# Compounds identified in fresh basil (Ocimum basilicum) by LC-MS/MS

Basil leaves were frozen, extracted with ethanol and analysed by reverse-phase liquid chromatography with tandem mass spectrometry in positive ion mode. Compounds were named by matching their fragmentation spectra to reference libraries, so only a small fraction of the herb's chemistry is captured.

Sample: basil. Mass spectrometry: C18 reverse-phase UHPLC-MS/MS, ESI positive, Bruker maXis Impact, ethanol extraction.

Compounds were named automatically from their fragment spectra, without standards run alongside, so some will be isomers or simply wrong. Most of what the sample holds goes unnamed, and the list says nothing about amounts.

- Chicoric acid
- Dicaffeoylspermidine
- Nevadensin
- Tryptophan
- Tyrosine

Chicoric acid, a caffeic acid ester typical of basil and echinacea, and the methoxylated flavone nevadensin are both known basil constituents. Dicaffeoylspermidine belongs to the hydroxycinnamic acid amides of polyamines found in many plants.